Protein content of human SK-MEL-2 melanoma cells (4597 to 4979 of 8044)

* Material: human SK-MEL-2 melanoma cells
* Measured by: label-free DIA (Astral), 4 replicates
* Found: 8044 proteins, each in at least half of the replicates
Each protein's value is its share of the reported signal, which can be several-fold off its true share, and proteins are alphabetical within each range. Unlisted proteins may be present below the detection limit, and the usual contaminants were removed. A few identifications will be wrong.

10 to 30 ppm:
gene,name
ABCB10,"ATP-binding cassette sub-family B member 10, mitochondrial"
ABLIM3,Actin-binding LIM protein 3
ADAM9,Disintegrin and metalloproteinase domain-containing protein 9
AK4,"Adenylate kinase 4, mitochondrial"
ALG6,"Dolichyl pyrophosphate Man9GlcNAc2 alpha-1,3-glucosyltransferase"
ANKZF1,tRNA endonuclease ANKZF1
APTX,Aprataxin
ARFGAP3,ADP-ribosylation factor GTPase-activating protein 3
ARHGAP31,Rho GTPase-activating protein 31
ARHGEF10,Rho guanine nucleotide exchange factor 10
ARHGEF12,Rho guanine nucleotide exchange factor 12
ARID1B,AT-rich interactive domain-containing protein 1B
ARL6,ADP-ribosylation factor-like protein 6
ASPM,Abnormal spindle-like microcephaly-associated protein
ASRGL1,Isoaspartyl peptidase/L-asparaginase
ATAD2,ATPase family AAA domain-containing protein 2
ATF6,Cyclic AMP-dependent transcription factor ATF-6 alpha
ATG3,Ubiquitin-like-conjugating enzyme ATG3
AURKAIP1,Small ribosomal subunit protein mS38
AVEN,Cell death regulator Aven
B4GALT1,"Beta-1,4-galactosyltransferase 1"
BABAM1,BRISC and BRCA1-A complex member 1
BAG4,BAG family molecular chaperone regulator 4
BAP1,Ubiquitin carboxyl-terminal hydrolase BAP1
BCKDHB,"2-oxoisovalerate dehydrogenase subunit beta, mitochondrial"
BCL10,B-cell lymphoma/leukemia 10
BECN1,Beclin-1
BMP2K,BMP-2-inducible protein kinase
BPGM,Bisphosphoglycerate mutase
BRCA1,Breast cancer type 1 susceptibility protein
BRF1,Transcription factor IIIB 90 kDa subunit
BTN3A3/BTN3A1/BTN3A2,Butyrophilin subfamily 3 member A3
C1orf52,UPF0690 protein C1orf52
CAMLG,Guided entry of tail-anchored proteins factor CAMLG
CANT1,Soluble calcium-activated nucleotidase 1
CARD19,Caspase recruitment domain-containing protein 19
CARNMT1,Carnosine N-methyltransferase
CASC3,Protein CASC3
CBL,E3 ubiquitin-protein ligase CBL
CCDC18,Coiled-coil domain-containing protein 18
CCDC9,Coiled-coil domain-containing protein 9
CCND1,G1/S-specific cyclin-D1
CCNYL1,Cyclin-Y-like protein 1
CD99,CD99 antigen
CDC42BPA,Serine/threonine-protein kinase MRCK alpha
CDH2,Cadherin-2
CDYL,Chromodomain Y-like protein
CEP350,Centrosome-associated protein 350
CEP70,Centrosomal protein of 70 kDa
CHAC2,Glutathione-specific gamma-glutamylcyclotransferase 2
CHD3,Chromodomain-helicase-DNA-binding protein 3
CHEK1,Serine/threonine-protein kinase Chk1
CHST14,Carbohydrate sulfotransferase 14
CHTF8,Chromosome transmission fidelity protein 8 homolog
CKMT1A,"Creatine kinase U-type, mitochondrial"
COA1,Cytochrome c oxidase assembly factor 1 homolog
COL12A1,Collagen alpha-1(XII) chain
COLGALT2,Procollagen galactosyltransferase 2
COMMD1,COMM domain-containing protein 1
CPD,Carboxypeptidase D
CRACR2A,EF-hand calcium-binding domain-containing protein 4B
CREG1,Protein CREG1
CSF2RA,Granulocyte-macrophage colony-stimulating factor receptor subunit alpha
CSNK1E,Casein kinase I isoform epsilon
CST3,Cystatin-C
CTDSPL2,CTD small phosphatase-like protein 2
CTU2,Cytoplasmic tRNA 2-thiolation protein 2
CUSTOS,Protein CUSTOS
CXorf38,Uncharacterized protein CXorf38
DAAM1,Disheveled-associated activator of morphogenesis 1
DAB2,Disabled homolog 2
DCAF16,DDB1- and CUL4-associated factor 16
DCBLD2,"Discoidin, CUB and LCCL domain-containing protein 2"
DENND4C,DENN domain-containing protein 4C
DFFB,DNA fragmentation factor subunit beta
DHX40,Probable ATP-dependent RNA helicase DHX40
DLGAP5,Disks large-associated protein 5
DMTN,Dematin
DNAJC15,DnaJ homolog subfamily C member 15
DNAJC17,DnaJ homolog subfamily C member 17
DNTTIP1,Deoxynucleotidyltransferase terminal-interacting protein 1
DOCK6,Dedicator of cytokinesis protein 6
DSCC1,Sister chromatid cohesion protein DCC1
DTNBP1,Dysbindin
DUS2,tRNA-dihydrouridine(20) synthase [NAD(P)+]-like
DYRK1A,Dual specificity tyrosine-phosphorylation-regulated kinase 1A
EAPP,E2F-associated phosphoprotein
EDEM3,ER degradation-enhancing alpha-mannosidase-like protein 3
EEIG2,EEIG family member 2
EHD2,EH domain-containing protein 2
EI24,Etoposide-induced protein 2.4 homolog
ELL,RNA polymerase II elongation factor ELL
ELMOD2,ELMO domain-containing protein 2
EML3,Echinoderm microtubule-associated protein-like 3
ERBB3,Receptor tyrosine-protein kinase erbB-3
EXTL2,Exostosin-like 2
FABP7,"Fatty acid-binding protein, brain"
FAM111A,Serine protease FAM111A
FAM177A1,Protein FAM177A1
FAM216A,Protein FAM216A
FAM50B,Protein FAM50B
FAM83D,Protein FAM83D
FARP2,"FERM, ARHGEF and pleckstrin domain-containing protein 2"
FARS2,"Phenylalanine--tRNA ligase, mitochondrial"
FBXO6,F-box only protein 6
FCHSD1,F-BAR and double SH3 domains protein 1
FGD4,"FYVE, RhoGEF and PH domain-containing protein 4"
FLAD1,FAD synthase
FMNL3,Formin-like protein 3
FN3K,Fructosamine-3-kinase
FPGS,"Folylpolyglutamate synthase, mitochondrial"
FTL,Ferritin light chain
GABPB1,GA-binding protein subunit beta-1
GALC,Galactocerebrosidase
GHDC,GH3 domain-containing protein
GINS2,DNA replication complex GINS protein PSF2
GLE1,mRNA export factor GLE1
GOLGA7,Golgin subfamily A member 7
GOLPH3L,Golgi phosphoprotein 3-like
GPR143,G-protein coupled receptor 143
GPT2,Alanine aminotransferase 2
GRM1,Metabotropic glutamate receptor 1
GSTM2,Glutathione S-transferase Mu 2
GSTM4,Glutathione S-transferase Mu 4
GTF2H1,General transcription factor IIH subunit 1
GTF2H4,General transcription factor IIH subunit 4
GUCD1,Protein GUCD1
HAUS3,HAUS augmin-like complex subunit 3
HEATR5B,HEAT repeat-containing protein 5B
HERC2,E3 ubiquitin-protein ligase HERC2
HMGN3,High mobility group nucleosome-binding domain-containing protein 3
HOMER3,Homer protein homolog 3
HPS4,BLOC-3 complex member HPS4
HSPA12A,Heat shock 70 kDa protein 12A
IFIT5,Interferon-induced protein with tetratricopeptide repeats 5
IFT81,Intraflagellar transport protein 81 homolog
INTS1,Integrator complex subunit 1
INTS5,Integrator complex subunit 5
INTS6,Integrator complex subunit 6
INTS7,Integrator complex subunit 7
INTS8,Integrator complex subunit 8
IREB2,Iron-responsive element-binding protein 2
ISOC2,Isochorismatase domain-containing protein 2
ITM2C,Integral membrane protein 2C
ITPRIP,"Inositol 1,4,5-trisphosphate receptor-interacting protein"
KDM2A,Lysine-specific demethylase 2A
KEAP1,Kelch-like ECH-associated protein 1
KIF20B,Kinesin-like protein KIF20B
KMT2D,Histone-lysine N-methyltransferase 2D
KYAT3,Kynurenine--oxoglutarate transaminase 3
LAD1,Ladinin-1
LAMB2,Laminin subunit beta-2
LAMC1,Laminin subunit gamma-1
LDAH,Lipid droplet-associated hydrolase
LDLR,Low-density lipoprotein receptor
LDLRAP1,Low density lipoprotein receptor adapter protein 1
LIAS,"Lipoyl synthase, mitochondrial"
LIN28B,Protein lin-28 homolog B
LIPA,Lysosomal acid lipase/cholesteryl ester hydrolase
LPCAT3,Lysophospholipid acyltransferase 5
LRCH1,Leucine-rich repeat and calponin homology domain-containing protein 1
LRRC8A,Volume-regulated anion channel subunit LRRC8A
LZTS2,Leucine zipper putative tumor suppressor 2
MAD2L1BP,MAD2L1-binding protein
MAFF,Transcription factor MafF
MAGEA2/MAGEA6,Melanoma-associated antigen 2
MALT1,Mucosa-associated lymphoid tissue lymphoma translocation protein 1
MAP3K4,Mitogen-activated protein kinase kinase kinase 4
MARK2,Serine/threonine-protein kinase MARK2
MARK3,MAP/microtubule affinity-regulating kinase 3
MBIP,MAP3K12-binding inhibitory protein 1
MBLAC2,Acyl-coenzyme A thioesterase MBLAC2
MDP1,Magnesium-dependent phosphatase 1
MEAK7,MTOR-associated protein MEAK7
MED12,Mediator of RNA polymerase II transcription subunit 12
MED14,Mediator of RNA polymerase II transcription subunit 14
MED16,Mediator of RNA polymerase II transcription subunit 16
MED4,Mediator of RNA polymerase II transcription subunit 4
MED8,Mediator of RNA polymerase II transcription subunit 8
METTL16,RNA N(6)-adenosine-methyltransferase METTL16
MFGE8,Lactadherin
MGMT,Methylated-DNA--protein-cysteine methyltransferase
MICAL3,[F-actin]-monooxygenase MICAL3
MICU2,"Calcium uptake protein 2, mitochondrial"
MIDEAS,Mitotic deacetylase-associated SANT domain protein
MIEF1,Mitochondrial dynamics protein MIEF1
MOCS2,Molybdopterin synthase catalytic subunit
MRFAP1,MORF4 family-associated protein 1
MSRB2,"Methionine-R-sulfoxide reductase B2, mitochondrial"
MTA3,Metastasis-associated protein MTA3
MTFP1,Mitochondrial fission process protein 1
MTMR1,Phosphatidylinositol-3-phosphate phosphatase MTMR1
MTRR,Methionine synthase reductase
MYO6,Unconventional myosin-VI
NAGLU,Alpha-N-acetylglucosaminidase
NANP,N-acylneuraminate-9-phosphatase
NCAPH2,Condensin-2 complex subunit H2
NDUFA11,NADH dehydrogenase [ubiquinone] 1 alpha subcomplex subunit 11
NDUFAB1,"Acyl carrier protein, mitochondrial"
NECAP2,Adaptin ear-binding coat-associated protein 2
NEK1,Serine/threonine-protein kinase Nek1
NEK6,Serine/threonine-protein kinase Nek6
NEK7,Serine/threonine-protein kinase Nek7
NEU1,Sialidase-1
NHSL1,NHS-like protein 1
NID1,Nidogen-1
NIPBL,Nipped-B-like protein
NISCH,Nischarin
NKTR,NK-tumor recognition protein
NOMO2,BOS complex subunit NOMO2
NR2C1,Nuclear receptor subfamily 2 group C member 1
NR2F2/NR2F1,COUP transcription factor 2
NRDE2,Nuclear exosome regulator NRDE2
NSUN2,RNA cytosine C(5)-methyltransferase NSUN2
NT5C3B,7-methylguanosine phosphate-specific 5'-nucleotidase
NT5DC2,5'-nucleotidase domain-containing protein 2
NUDT16,U8 snoRNA-decapping enzyme
NUDT8,Mitochondrial coenzyme A diphosphatase NUDT8
NUMBL,Numb-like protein
NUP42,Nucleoporin NUP42
NVL,Nuclear valosin-containing protein-like
OCRL,Inositol polyphosphate 5-phosphatase OCRL
OSBPL1A,Oxysterol-binding protein-related protein 1
OTULIN,Ubiquitin thioesterase otulin
OVCA2,Esterase OVCA2
OVOS1,Ovostatin homolog 1
PAPOLG,Poly(A) polymerase gamma
PARL,"Presenilin-associated rhomboid-like protein, mitochondrial"
PARP2,Poly [ADP-ribose] polymerase 2
PARVB,Beta-parvin
PCDHB2,Protocadherin beta-2
PCIF1,mRNA (2'-O-methyladenosine-N(6)-)-methyltransferase
PCTP,Phosphatidylcholine transfer protein
PDE4DIP,Myomegalin
PDK3,"[Pyruvate dehydrogenase (acetyl-transferring)] kinase isozyme 3, mitochondrial"
PHF23,PHD finger protein 23
PHLDA3,Pleckstrin homology-like domain family A member 3
PI4KB,Phosphatidylinositol 4-kinase beta
PIK3CA,"Phosphatidylinositol 4,5-bisphosphate 3-kinase catalytic subunit alpha isoform"
PIK3CB,"Phosphatidylinositol 4,5-bisphosphate 3-kinase catalytic subunit beta isoform"
PIK3R1,Phosphatidylinositol 3-kinase regulatory subunit alpha
PIP4P2,"Type 2 phosphatidylinositol 4,5-bisphosphate 4-phosphatase"
PITPNM1,Membrane-associated phosphatidylinositol transfer protein 1
PLEKHA1,Pleckstrin homology domain-containing family A member 1
PLEKHA7,Pleckstrin homology domain-containing family A member 7
PNP,Purine nucleoside phosphorylase
POLE2,DNA polymerase epsilon subunit 2
POLM,DNA-directed DNA/RNA polymerase mu
POLR1H,DNA-directed RNA polymerase I subunit RPA12
POLR3D,DNA-directed RNA polymerase III subunit RPC4
POLR3F,DNA-directed RNA polymerase III subunit RPC6
POP7,Ribonuclease P protein subunit p20
PPFIBP2,Liprin-beta-2
PPP1R3D,Protein phosphatase 1 regulatory subunit 3D
PRKACG,cAMP-dependent protein kinase catalytic subunit gamma
PRKD1,Serine/threonine-protein kinase D1
PRMT6,Protein arginine N-methyltransferase 6
PRPF18,Pre-mRNA-splicing factor 18
PXMP2,Peroxisomal membrane protein 2
RABGEF1,Rab5 GDP/GTP exchange factor
RAD51C,DNA repair protein RAD51 homolog 3
RASSF8,Ras association domain-containing protein 8
RBFOX2,RNA binding protein fox-1 homolog 2
RBM7,RNA-binding protein 7
RBMS2,"RNA-binding motif, single-stranded-interacting protein 2"
RCOR1,REST corepressor 1
REEP3,Receptor expression-enhancing protein 3
RIMOC1,RAB7A-interacting MON1-CCZ1 complex subunit 1
RNF185,E3 ubiquitin-protein ligase RNF185
RNF220,E3 ubiquitin-protein ligase RNF220
RPTOR,Regulatory-associated protein of mTOR
RRAS,Ras-related protein R-Ras
RRP36,Ribosomal RNA processing protein 36 homolog
RSF1,Remodeling and spacing factor 1
RTN4IP1,"NAD(P)H oxidoreductase RTN4IP1, mitochondrial"
RXRB,Retinoic acid receptor RXR-beta
SAMD1,Sterile alpha motif domain-containing protein 1
SASS6,Spindle assembly abnormal protein 6 homolog
SCML2,Sex comb on midleg-like protein 2
SEC22A,Vesicle-trafficking protein SEC22a
SETX,Probable helicase senataxin
SGPP1,Sphingosine-1-phosphate phosphatase 1
SH2B1,SH2B adapter protein 1
SH3BP4,SH3 domain-binding protein 4
SIRPA,Tyrosine-protein phosphatase non-receptor type substrate 1
SIRT5,"NAD-dependent protein deacylase sirtuin-5, mitochondrial"
SLAMF7,SLAM family member 7
SLC12A4,Solute carrier family 12 member 4
SLC12A9,Solute carrier family 12 member 9
SLC26A6,Solute carrier family 26 member 6
SLC30A5,Proton-coupled zinc antiporter SLC30A5
SLC4A2,Anion exchange protein 2
SMIM13,Small integral membrane protein 13
SMPDL3A,Cyclic GMP-AMP phosphodiesterase SMPDL3A
SMYD2,N-lysine methyltransferase SMYD2
SPAST,Spastin
SPATS2,Spermatogenesis-associated serine-rich protein 2
SPO11,Meiotic recombination protein SPO11
SRCAP,Helicase SRCAP
SRXN1,Sulfiredoxin-1
SSX1,Protein SSX1
STEEP1,STING ER exit protein
SUDS3,Sin3 histone deacetylase corepressor complex component SDS3
TACC1,Transforming acidic coiled-coil-containing protein 1
TACC2,Transforming acidic coiled-coil-containing protein 2
TAF6L,TAF6-like RNA polymerase II p300/CBP-associated factor-associated factor 65 kDa subunit 6L
TANGO6,Transport and Golgi organization protein 6 homolog
TBC1D17,TBC1 domain family member 17
TBC1D24,TBC1 domain family member 24
TCP11L1,T-complex protein 11-like protein 1
TDP2,Tyrosyl-DNA phosphodiesterase 2
TEX30,Testis-expressed protein 30
TFAP2C,Transcription factor AP-2 gamma
THBS1,Thrombospondin-1
TIMELESS,Protein timeless homolog
TIMM22,Mitochondrial import inner membrane translocase subunit Tim22
TIMM8B,Mitochondrial import inner membrane translocase subunit Tim8 B
TLCD4,TLC domain-containing protein 4
TLE4/TLE1,Transducin-like enhancer protein 4
TMEM106B,Transmembrane protein 106B
TMEM115,Transmembrane protein 115
TMEM167B,Protein kish-B
TMEM192,Transmembrane protein 192
TMEM245,Transmembrane protein 245
TOM1,Target of Myb1 membrane trafficking protein
TOPBP1,DNA topoisomerase 2-binding protein 1
TOX4,TOX high mobility group box family member 4
TP53I3,Quinone oxidoreductase PIG3
TPRKB,EKC/KEOPS complex subunit TPRKB
TRABD,TraB domain-containing protein
TRAF6,TNF receptor-associated factor 6
TRAPPC12,Trafficking protein particle complex subunit 12
TRAPPC14,Trafficking protein particle complex subunit 14
TRIM27,Zinc finger protein RFP
TRIM41,E3 ubiquitin-protein ligase TRIM41
TRMU,Mitochondrial tRNA-specific 2-thiouridylase 1
TSEN15,tRNA-splicing endonuclease subunit Sen15
TSPYL1,Testis-specific Y-encoded-like protein 1
TTL,Tubulin--tyrosine ligase
TUBB2B,Tubulin beta-2B chain
TUBGCP3,Gamma-tubulin complex component 3
UBQLN4,Ubiquilin-4
UBR2,E3 ubiquitin-protein ligase UBR2
UEVLD,Ubiquitin-conjugating enzyme E2 variant 3
UGGT2,UDP-glucose:glycoprotein glucosyltransferase 2
UNK,RING finger protein unkempt homolog
UPF3B,Regulator of nonsense transcripts 3B
USP3,Ubiquitin carboxyl-terminal hydrolase 3
USP4,Ubiquitin carboxyl-terminal hydrolase 4
UXT,Protein UXT
VAMP8,Vesicle-associated membrane protein 8
VPS13A,Intermembrane lipid transfer protein VPS13A
VPS28,Vacuolar protein sorting-associated protein 28 homolog
VPS37A,Vacuolar protein sorting-associated protein 37A
VPS39,Vam6/Vps39-like protein
VPS41,Vacuolar protein sorting-associated protein 41 homolog
VPS50,Syndetin
WASHC1/WASH2P/WASH3P,WASH complex subunit 1
WBP4,WW domain-binding protein 4
WDR48,WD repeat-containing protein 48
WDR70,WD repeat-containing protein 70
WDR76,WD repeat-containing protein 76
WDR89,WD repeat-containing protein 89
WFIKKN2,"WAP, Kazal, immunoglobulin, Kunitz and NTR domain-containing protein 2"
YOD1,Ubiquitin thioesterase OTU1
YY1,Transcriptional repressor protein YY1
ZC2HC1A,Zinc finger C2HC domain-containing protein 1A
ZCCHC17,Zinc finger CCHC domain-containing protein 17
ZCCHC3,Zinc finger CCHC domain-containing protein 3
ZFYVE21,Zinc finger FYVE domain-containing protein 21
ZMYM4,Zinc finger MYM-type protein 4
ZMYND11,Zinc finger MYND domain-containing protein 11
ZNF384,Zinc finger protein 384
ZNF579,Zinc finger protein 579
ZNF687,Zinc finger protein 687
ZNF706,Zinc finger protein 706
ZNF771,Zinc finger protein 771
ZNF800,Zinc finger protein 800
ZNG1A/ZNG1B,Zinc-regulated GTPase metalloprotein activator 1A
ZNHIT2,Zinc finger HIT domain-containing protein 2
ZNRF2,E3 ubiquitin-protein ligase ZNRF2
ZWILCH,Protein zwilch homolog
ZYG11B,Protein zyg-11 homolog B